Proteome of extracellular vesicles and particles from mouse Melan-A melanocytes (1 to 207 of 830)

Extracellular vesicles and particles were isolated from the conditioned medium of Melan-A cells, an immortalized but non-tumorigenic mouse melanocyte line, and analysed by label-free mass spectrometry. They serve as a non-malignant counterpart to vesicles released by melanoma cells, which are studied for how they prepare distant organs such as the lung for metastasis.

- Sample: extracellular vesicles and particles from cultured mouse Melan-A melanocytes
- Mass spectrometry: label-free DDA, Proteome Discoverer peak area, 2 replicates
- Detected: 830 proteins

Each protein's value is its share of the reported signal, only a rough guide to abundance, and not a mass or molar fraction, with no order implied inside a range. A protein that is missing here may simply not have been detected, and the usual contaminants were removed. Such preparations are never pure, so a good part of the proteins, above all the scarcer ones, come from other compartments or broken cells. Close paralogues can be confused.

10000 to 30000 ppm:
Gene name	Accession	Name	Known location
Acta2	P62737	Actin, aortic smooth muscle	cytoplasm and cytoskeleton
Actb	P60710	Actin, cytoplasmic 1	cytoplasm and cytoskeleton
Actbl2	Q8BFZ3	Beta-actin-like protein 2	cytoplasm and cytoskeleton
Cd63	P41731	CD63 antigen	cell membrane and lysosome
Cd81	P35762	CD81 antigen	cell membrane and basolateral cell membrane
Dct	P29812	L-dopachrome tautomerase	melanosome membrane and melanosome
Eno1	P17182	Alpha-enolase	cytoplasm and cell membrane
Gapdh	P16858	Glyceraldehyde-3-phosphate dehydrogenase	cytoplasm and cytosol
Gsn	P13020	Gelsolin	cytoplasm and cytoskeleton
Hspa2	P17156	Heat shock-related 70 kDa protein 2	cytoplasm and cytoskeleton
Hspa5	P20029	Endoplasmic reticulum chaperone BiP	endoplasmic reticulum and melanosome
Hspa8	P63017	Heat shock cognate 71 kDa protein	cytoplasm and melanosome
Mfge8	P21956	Lactadherin	membrane and secreted
Sdcbp	Q3TMX0	MCG4375, isoform CRA_b	
Thbs1	P35441	Thrombospondin-1	secreted and cell surface
Tuba1a	P68369	Tubulin alpha-1A chain	cytoplasm and cytoskeleton
Tuba4a	P68368	Tubulin alpha-4A chain	cytoplasm and cytoskeleton
Tubb3	Q9ERD7	Tubulin beta-3 chain	cytoplasm and cytoskeleton
Tubb4a	Q9D6F9	Tubulin beta-4A chain	cytoplasm and cytoskeleton
Tubb5	P99024	Tubulin beta-5 chain	cytoplasm and cytoskeleton
Tubb6	Q922F4	Tubulin beta-6 chain	cytoplasm and cytoskeleton
Tyrp1	P07147	5,6-dihydroxyindole-2-carboxylic acid oxidase	melanosome membrane
Ubb	P0CG49	Polyubiquitin-B	cytoplasm and nucleus

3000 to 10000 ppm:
Symbol	Accession	Protein name	Known location
Aco1	P28271	Cytoplasmic aconitate hydratase	cytoplasm and cytosol
Ahcyl1	Q80SW1	S-adenosylhomocysteine hydrolase-like protein 1	endoplasmic reticulum and cytoplasm
Aldh1l1	Q8R0Y6	Cytosolic 10-formyltetrahydrofolate dehydrogenase	cytoplasm and cytosol
Comp	Q9R0G6	Cartilage oligomeric matrix protein	secreted and extracellular space
Eef1a1	P10126	Elongation factor 1-alpha 1	cytoplasm and nucleus
Eno3	P21550	Beta-enolase	cytoplasm
Fbln1	Q08879	Fibulin-1	secreted and extracellular space
Fn1	A0A087WS56	Fibronectin	
Ftl1	Q9CPX4	Ferritin	
Galk1	Q9R0N0	Galactokinase	
Gm12728	V9GX31	Protein Gm12728	
Gm5424	J3QNG0		
H2afj	A0A0N4SV66	Histone H2A	
H2ax	P27661	Histone H2AX	nucleus and chromosome
H2az1	P0C0S6	Histone H2A.Z	nucleus and chromosome
H4c1	P62806	Histone H4	nucleus and chromosome
Hsp90aa1	P07901	Heat shock protein HSP 90-alpha	nucleus and cytoplasm
Hsp90ab1	P11499	Heat shock protein HSP 90-beta	cytoplasm and melanosome
Mlana	Q2TA50	Melan-A	
Pdcd6ip	Q9WU78	Programmed cell death 6-interacting protein	cytoplasm and cytosol
Pfn1	P62962	Profilin-1	cytoplasm and cytoskeleton
Pgk1	P09411	Phosphoglycerate kinase 1	cytoplasm and cytosol
Pklr	E9Q509	Pyruvate kinase	
Pkm	P52480	Pyruvate kinase PKM	cytoplasm and nucleus
Ppia	P17742	Peptidyl-prolyl cis-trans isomerase A	cytoplasm and secreted
Pygb	Q8CI94	Glycogen phosphorylase, brain form	
Ran	P62827	GTP-binding nuclear protein Ran	nucleus and cytoplasm
Rap1a	P62835	Ras-related protein Rap-1A	cell membrane and cell junction
Rap1b	Q99JI6	Ras-related protein Rap-1b	cell membrane and cytoplasm
Tln1	P26039	Talin-1	cell projection and ruffle membrane
Tspan4	Q9DCK3	Tetraspanin-4	membrane

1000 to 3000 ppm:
Gene	Accession	Description	Known location
Acly	Q91V92	ATP-citrate synthase	cytoplasm and cytosol
Adam10	O35598	Disintegrin and metalloproteinase domain-containing protein 10	cell membrane and Golgi
Adk	P55264	Adenosine kinase	nucleus and cytoplasm
Akr1a1	Q9JII6	Aldo-keto reductase family 1 member A1	cytoplasm and cytosol
Akr1b1	P45376	Aldo-keto reductase family 1 member B1	cytoplasm
Akr1b10	D3Z494	MCG142264, isoform CRA_a	
Aldh9a1	Q9JLJ2	4-trimethylaminobutyraldehyde dehydrogenase	cytoplasm and cytosol
Aldoa	P05064	Fructose-bisphosphate aldolase A	cytoplasm and myofibril
Apoe	P08226	Apolipoprotein E	secreted and extracellular space
Arhgdia	Q99PT1	Rho GDP-dissociation inhibitor 1	cytoplasm
Atic	Q9CWJ9	Bifunctional purine biosynthesis protein ATIC	cytoplasm and cytosol
Atp1a1	Q8VDN2	Sodium/potassium-transporting ATPase subunit alpha-1	cell membrane and basolateral cell membrane
B4gat1	Q8BWP8	Beta-1,4-glucuronyltransferase 1	Golgi
Cap1	P40124	Adenylyl cyclase-associated protein 1	cell membrane
Cd151	O35566	CD151 antigen	cell membrane
Cd44	Q3U8S1	CD44 antigen	
Cd9	P40240	CD9 antigen	cell membrane and membrane
Cfl1	P18760	Cofilin-1	nucleus and cytoplasm
Cfl2	P45591	Cofilin-2	nucleus and cytoplasm
Clic1	Q9Z1Q5	Chloride intracellular channel protein 1	nucleus and cytoplasm
Cltc	Q68FD5	Clathrin heavy chain 1	cytoplasmic vesicle membrane and membrane
Col6a2	D3Z7D5	Collagen alpha-2(VI) chain	
Coro1a	O89053	Coronin-1A	cytoplasm and cytoskeleton
Ctsz	Q9WUU7	Cathepsin Z	lysosome
Dnaja1	P63037	DnaJ homolog subfamily A member 1	membrane and cytoplasm
Eef2	P58252	Elongation factor 2	cytoplasm and nucleus
Eftud2	G3UZ34	116 kDa U5 small nuclear ribonucleoprotein component	
Ehd1	Q9WVK4	EH domain-containing protein 1	recycling endosome membrane and early endosome membrane
Ehd3	Q9QXY6	EH domain-containing protein 3	recycling endosome membrane and cell membrane
Esd	H3BK43	S-formylglutathione hydrolase	
Ext1	P97464	Exostosin-1	Golgi and endoplasmic reticulum
Fermt3	Q8K1B8	Fermitin family homolog 3	cell projection and podosome
Flna	B7FAU9	Filamin, alpha	
Flot1	O08917	Flotillin-1	cell membrane and endosome
Fth1	P09528	Ferritin heavy chain	cytoplasm and cytoplasmic vesicle
Galm	Q8K157	Galactose mutarotase	cytoplasm
Gdi2	Q61598	Rab GDP dissociation inhibitor beta	cytoplasm and membrane
Gna13	P27601	Guanine nucleotide-binding protein subunit alpha-13	membrane and melanosome
Gnai2	P08752	Guanine nucleotide-binding protein G(i) subunit alpha-2	cytoplasm and cytoskeleton
Gnao1	P18872	Guanine nucleotide-binding protein G(o) subunit alpha	cell membrane and membrane
Gnas	P63094	Guanine nucleotide-binding protein G(s) subunit alpha isoforms short	cell membrane
Gnb1	P62874	Guanine nucleotide-binding protein G(I)/G(S)/G(T) subunit beta-1	
Gnb2	P62880	Guanine nucleotide-binding protein G(I)/G(S)/G(T) subunit beta-2	cytoplasm and perinuclear region
Gpi	P06745	Glucose-6-phosphate isomerase	cytoplasm and secreted
Gpnmb	Q99P91	Transmembrane glycoprotein NMB	cell membrane and melanosome membrane
Gpx3	D3Z2Y7	Glutathione peroxidase	
H2bc7	P10853	Histone H2B type 1-F/J/L	nucleus and chromosome
H3c1	P68433	Histone H3.1	nucleus and chromosome
Hsp90b1	P08113	Endoplasmin	endoplasmic reticulum and sarcoplasmic reticulum lumen
Hspg2	B1B0C7	Basement membrane-specific heparan sulfate proteoglycan core protein	
Ifitm3	Q9CQW9	Interferon-induced transmembrane protein 3	cell membrane and late endosome membrane
Igsf8	G3UYZ1	Immunoglobulin superfamily member 8	
Ilk	O55222	Scaffold protein ILK	cell junction and focal adhesion
Itgb1	P09055	Integrin beta-1	cell membrane and cell projection
Kit	P05532	Mast/stem cell growth factor receptor Kit	cell membrane and cytoplasm
Lamp2	P17047	Lysosome-associated membrane glycoprotein 2	lysosome and endosome membrane
Ldha	P06151	L-lactate dehydrogenase A chain	cytoplasm
Ldhb	P16125	L-lactate dehydrogenase B chain	cytoplasm and mitochondrion
Lims1	Q99JW4	LIM and senescent cell antigen-like-containing domain protein 1	cell junction and focal adhesion
Mapre2	D3YYK8	Microtubule-associated protein RP/EB family member 2	
Mat1a	Q91X83	S-adenosylmethionine synthase isoform type-1	
Msn	P26041	Moesin	cell membrane and cytoplasm
Mybpc3	Q3TF37	Myosin-binding protein C, cardiac-type	
Myh9	Q8VDD5	Myosin-9	cytoplasm and cytoskeleton
Parvb	Q9ES46	Beta-parvin	cell junction and focal adhesion
Pgam1	Q9DBJ1	Phosphoglycerate mutase 1	
Pgd	Q9DCD0	6-phosphogluconate dehydrogenase, decarboxylating	cytoplasm
Pgk2	P09041	Phosphoglycerate kinase 2	cytoplasm
Pgm1	Q9D0F9	Phosphoglucomutase-1	cytoplasm
Phgdh	Q61753	D-3-phosphoglycerate dehydrogenase	
Plp1	P60202	Myelin proteolipid protein	cell membrane and myelin membrane
Pmel	Q60696	Melanocyte protein PMEL	endoplasmic reticulum and Golgi
Ppic	P30412	Peptidyl-prolyl cis-trans isomerase C	cytoplasm
Psat1	Q99K85	Phosphoserine aminotransferase	
Pygl	Q9ET01	Glycogen phosphorylase, liver form	cytoplasm and cytosol
Rab7a	P51150	Ras-related protein Rab-7a	cytoplasmic vesicle and phagosome membrane
Rac1	P63001	Ras-related C3 botulinum toxin substrate 1	cell membrane and melanosome
Rap2a	Q80ZJ1	Ras-related protein Rap-2a	midbody and cell projection
Rhog	P84096	Rho-related GTP-binding protein RhoG	cell membrane
Rhoj	Q9ER71	Rho-related GTP-binding protein RhoJ	cell membrane
Rhoq	Q8R527	Rho-related GTP-binding protein RhoQ	cytoplasm and cell membrane
Sh3gl1	Q62419	Endophilin-A2	cytoplasm and early endosome membrane
Slc38a2	Q8CFE6	Sodium-coupled neutral amino acid symporter 2	cell membrane
Slc3a2	P10852	Amino acid transporter heavy chain SLC3A2	apical cell membrane and cell membrane
Tagln2	Q9WVA4	Transgelin-2	
Thbs2	Q03350	Thrombospondin-2	
Thbs3	E9PWF0	Thrombospondin-3	
Tmem176b	Q9R1Q6	Transmembrane protein 176B	nucleus
Tmem59	D3YVM2	Transmembrane protein 59	
Tpi1	P17751	Triosephosphate isomerase	cytoplasm
Tspan7	Q3UHG5	Tetraspanin 7	
Uba1	Q02053	Ubiquitin-like modifier-activating enzyme 1	cytoplasm and mitochondrion
Ugdh	O70475	UDP-glucose 6-dehydrogenase	
Ugp2	Q91ZJ5	UTP--glucose-1-phosphate uridylyltransferase	cytoplasm
Wdr1	O88342	WD repeat-containing protein 1	cytoplasm and cytoskeleton
Ywhae	P62259	14-3-3 protein epsilon	nucleus and cytoplasm
Ywhag	P61982	14-3-3 protein gamma	cytoplasm and cytosol
Ywhah	P68510	14-3-3 protein eta	cytoplasm
Ywhaq	P68254	14-3-3 protein theta	cytoplasm
Ywhaz	P63101	14-3-3 protein zeta/delta	cytoplasm and melanosome

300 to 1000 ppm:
Gene name	Accession	Description	Known location
Adh5	P28474	Alcohol dehydrogenase class-3	cytoplasm
Aldob	Q91Y97	Fructose-bisphosphate aldolase B	cytoplasm and cytosol
Arf1	P84078	ADP-ribosylation factor 1	Golgi and synapse
Atp1a4	Q9WV27	Sodium/potassium-transporting ATPase subunit alpha-4	cell membrane
Atp6v0d1	P51863	V-type proton ATPase subunit d 1	membrane and lysosome
B4galt1	B1AXY5	Beta-1,4-galactosyltransferase 1	
Bst2	Q8R2Q8	Bone marrow stromal antigen 2	Golgi and cell membrane
Cct5	P80316	T-complex protein 1 subunit epsilon	cytoplasm and cytoskeleton
Cdc42	P60766	Cell division control protein 42 homolog	cell membrane and midbody
Chmp4b	Q9D8B3	Charged multivesicular body protein 4b	cytoplasm and cytosol
Cntfr	O88507	Ciliary neurotrophic factor receptor subunit alpha	cell membrane
Colec10	Q8CF98	Collectin-10	secreted and Golgi
Coro1c	Q9WUM4	Coronin-1C	cell membrane and cell projection
Ctsd	P18242	Cathepsin D	lysosome and melanosome
Dnaja2	Q9QYJ0	DnaJ homolog subfamily A member 2	membrane
Dnm1l	Q8K1M6	Dynamin-1-like protein	cytoplasm and cytosol
Eef1g	Q9D8N0	Elongation factor 1-gamma	
Ehd2	Q8BH64	EH domain-containing protein 2	cell membrane and membrane
Flnb	Q80X90	Filamin-B	cytoplasm and cell cortex
Flot2	Q5SS83	Flotillin 2	
Glo1	Q9CPU0	Lactoylglutathione lyase	
Gnai3	Q9DC51	Guanine nucleotide-binding protein G(i) subunit alpha-3	cytoplasm and cell membrane
Gpm6a	P35802	Neuronal membrane glycoprotein M6-a	cell membrane and cell projection
Gstm5	E9PVM7	Glutathione S-transferase Mu 5	
Gstm7	D3YVP5	Glutathione S-transferase Mu 7	
Gstp1	P19157	Glutathione S-transferase P 1	cytoplasm and mitochondrion
Krt19	P19001	Keratin, type I cytoskeletal 19	
Lamp1	P11438	Lysosome-associated membrane glycoprotein 1	lysosome and endosome membrane
Masp1	P98064	Mannan-binding lectin serine protease 1	secreted
Mcam	Q8R2Y2	Cell surface glycoprotein MUC18	membrane
Mthfd1	Q922D8	C-1-tetrahydrofolate synthase, cytoplasmic	cytoplasm
Pdgfrb	P05622	Platelet-derived growth factor receptor beta	cell membrane and cytoplasmic vesicle
Pebp1	P70296	Phosphatidylethanolamine-binding protein 1	cytoplasm
Pianp	Q6P1B3	PILR alpha-associated neural protein	membrane
Prdx1	P35700	Peroxiredoxin-1	cytoplasm
Prdx6	O08709	Peroxiredoxin-6	cytoplasm and lysosome
Ptprs	B0V2N1	Receptor-type tyrosine-protein phosphatase S	cell membrane and cell projection
Rab11b	G3UY29	MCG22989, isoform CRA_a	
Rab1a	P62821	Ras-related protein Rab-1A	Golgi and endoplasmic reticulum
Rab1b	Q9D1G1	Ras-related protein Rab-1B	cytoplasm and membrane
Rab35	Q6PHN9	Ras-related protein Rab-35	cell membrane and membrane
Rap2b	P61226	Ras-related protein Rap-2b	recycling endosome membrane
Rhoa	Q9QUI0	Transforming protein RhoA	cell membrane and cytoplasm
Rhoc	Q62159	Rho-related GTP-binding protein RhoC	cell membrane and cleavage furrow
Rrm1	P07742	Ribonucleoside-diphosphate reductase large subunit	cytoplasm
Scarb1	Q61009	Scavenger receptor class B member 1	cell membrane and membrane
Tfrc	Q62351	Transferrin receptor protein 1	cell membrane and melanosome
Tsg101	Q61187	Tumor susceptibility gene 101 protein	cytoplasm and early endosome membrane
Tspan14	Q8QZY6	Tetraspanin-14	cell membrane
Tspan6	H3BL26	Tetraspanin-6	
Vamp8	A0A0R4J0R1	Vesicle-associated membrane protein 8	
Vps28	Q9D1C8	Vacuolar protein sorting-associated protein 28 homolog	cell membrane and late endosome membrane
Ywhab	Q9CQV8	14-3-3 protein beta/alpha	cytoplasm and melanosome

Classic vesicle proteins (CD63, CD81, syntenin, ALIX, lactadherin) are detected alongside the melanocyte pigment-pathway proteins TYRP1, DCT and Melan-A, so the cargo reflects its cell of origin. Tubulins, actins and heat shock proteins are also prominent. Some serum-type proteins such as fibulin-1 may partly come from culture serum that co-isolates with vesicle preparations.